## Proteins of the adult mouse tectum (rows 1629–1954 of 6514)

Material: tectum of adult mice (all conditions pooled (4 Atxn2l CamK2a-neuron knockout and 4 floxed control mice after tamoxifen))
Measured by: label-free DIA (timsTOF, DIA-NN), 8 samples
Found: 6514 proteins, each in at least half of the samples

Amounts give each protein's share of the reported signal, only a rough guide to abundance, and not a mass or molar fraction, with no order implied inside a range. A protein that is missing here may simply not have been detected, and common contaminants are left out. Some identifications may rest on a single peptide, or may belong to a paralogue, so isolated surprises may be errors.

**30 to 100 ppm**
gene_name,name,organism
ABCB7,,
ABCF3,,
ABL2,,
ABR,,
ABRAXAS2,,
ACADVL,,
ACAP2,,
ACOT11,,
ACSF2,,
ACSL1,,
ACTR1B,,
ADCY9,,
ADGRL3,,
ADO,,
ADSL,,
AFG1L,,
AGAP1,,
AGAP3,,
AGO2,,
AGPAT5,,
AHNAK,,
AIMP2,,
AIP,,
AKAP2,,
AKAP7,,
AMPD3,,
ANKMY2,,
ANLN,,
APBA2,,
APBB1,,
APOO,,
ARCN1,,
ARFGEF2,,
ARHGAP21,,
ARL1,,
ASAP1,,
ASIC1,,
ASNS,,
ASTN1,,
ATAD1,,
ATG3,,
ATL2,,
ATP6V1G1,,
AVL9,,
BABAM2,,
BCLAF1,,
C12orf4,,
CACNB1,,
CAMK1,,
CAMKK1,,
CCDC177,Coiled-coil domain-containing protein 177,Ursus maritimus
CCDC92,,
CDC5L,,
CELF1,,
CHMP2B,,
CHMP3,,
CKAP4,,
CLASP1,,
CLIP1,,
CLYBL,,
CNR1,,
COL4A1,,
COMT,,
COPA,,
COPB1,,
COPS8,,
CPEB2,,
CPNE4,,
CSNK2A2,,
CUL2,,
CYB5R1,,
DAG1,,
DCTN5,,
DCTN6,,
DDI2,,
DDOST,,
DDX6,,
DGKE,,
DHODH,,
DHX15,,
DLGAP1,,
DNAJA4,,
DNAJB1,,
DNAJB4,,
DNAJC11,,
DNAJC13,,
DNAJC8,,
DOC2A,,
DPP10,,
DPP3,,
DYNC1I1,,
DYNC1LI2,,
ECI2,,
EFR3B,,
EHBP1,,
EHD4,,
EIF3H,,
EIF3L,,
EIF4G1,,
ELAC1,,
ELAVL3,,
ELMOD1,,
ENAH,,
ENDOG,,
ERC1,,
EVL,,
EXOC2,,
EXOC4,,
EXOC5,,
EZR,,
FBXL16,,
FBXL17,,
FLNB,,
FTO,,
GABBR1,,
GAMT,,
GANAB,,
GART,,
GGA1,,
GK,,
GLRX5,,
GLS2,,
GNAL,,
GPR158,,
GPR37L1,,
GPRIN1,,
GRAMD1B,,
GUCY1B1,,
H1-5,,
HACD3,,
HEPACAM,,
HIP1,,
HMGA1,,
HMGCL,,
HNRNPUL1,,
HPCA,,
HSPE1,,
HTRA1,,
HUWE1,,
IARS2,,
IGFBP5,,
IGSF1,,
ILDR2,,
IMPDH2,,
IPO7,,
IQGAP1,,
IQSEC3,,
ISYNA1,,
ITGB1,,
ITM2B,,
ITM2C,,
ITPK1,,
ITSN1,,
JAKMIP3,,
KARS1,,
KCNMA1,,
KIAA1217,KIAA1217,Monodon monoceros
KPNA1,,
KPNA3,,
LACTB,,
LAMC1,,
LGALS1,,
LIN7B,,
LRRC7,,
LSM3,,
LSM4,,
LYRM9,,
MACROH2A2,,
MANF,,
MAP2K6,,
MAP7D2,,
MCTS1,,
MDP1,,
ME2,,
ME3,,
MECR,,
MFF,,
MTHFD1L,,
MVP,,
NAA15,,
NANS,,
NDUFA5,,
NEDD8,,
NEGR1,,
NIT2,,
NLN,,
NMT1,,
NPC2,,
NPLOC4,,
NRBP1,,
NRXN1,,
NT5C,,
NT5C2,,
NT5C3A,,
NT5DC3,,
NUDCD2,,
NUDT2,,
PAIP1,,
PAM,,
PARD3,,
PARVA,,
PCCB,,
PDK2,,
PDP1,,
PENK,,
PFAS,,
PGLS,,
PGM3,,
PGRMC2,,
PHKB,,
PIK3R4,,
PITPNM1,,
PITRM1,,
PKP4,,
PLBD2,,
PLXNA1,,
PLXNB1,,
PMM1,,
PPM1F,,
PPP1R12A,,
PPP1R1A,,
PRKCA,,
PRPF19,,
PRPF31,,
PRPF6,,
PRPS2,,
PRXL2A,,
PTK2B,,
PTMS,,
PTPN23,,
PTPN5,,
PTPRA,,
PUF60,,
PYM1,,
RAB15,,
RAB24,,
RAB3B,,
RAB8A,,
RABGAP1,,
RABGEF1,,
RABL6,,
RAP1GAP2,,
RILPL1,,
RIMS3,,
RNF123,,
RNF14,,
RNPS1,,
ROBO1,,
RPL23,,
RPL29,,
RPS27L,,
RSU1,,
SACS,,
SCCPDH,,
SCN1B,,
SCYL2,,
SEC24C,,
SEC61G,,
SERBP1,,
SERPINC1,,
SERPINH1,,
SF1,,
SF3B1,,
SF3B2,,
SLC12A6,,
SLC39A6,,
SLC6A1,,
SMIM12,,
SNPH,,
SNRNP200,U5 small nuclear ribonucleoprotein 200 kDa helicase,Phyllostomus discolor
SNRNP70,,
SNRPE,,
SNX16,,
SNX27,,
SNX5,,
SORBS1,,
SORCS2,,
SPAG9,,
SPART,,
SPRYD7,,
SPTB,,
SRGAP3,,
SRP54,,
SRRT,,
SRSF2,,
STIM1,,
STMN3,,
STX4,,
SUMO2,,
SYNE1,,
TARS1,,
TBCA,,
TCEA1,,
THOP1,,
TIMM22,,
TMEM30A,,
TMEM43,,
TNIK,,
TOM1,,
TOMM20,,
TPD52L1,,
TPM4,,
TPR,,
TRNT1,,
TWF2,,
UBA2,,
UBE2K,,
UBFD1,,
UBTF,,
USP46,,
USP9X,,
VAMP4,,
VPS26A,,
VPS26B,,
VPS4A,,
WASF3,,
WASL,,
WDR44,,
WDR48,,
WDR77,,
XPO7,,
YARS2,,
YTHDF2,,
YTHDF3,,
ZNF207,,
ZNF706,,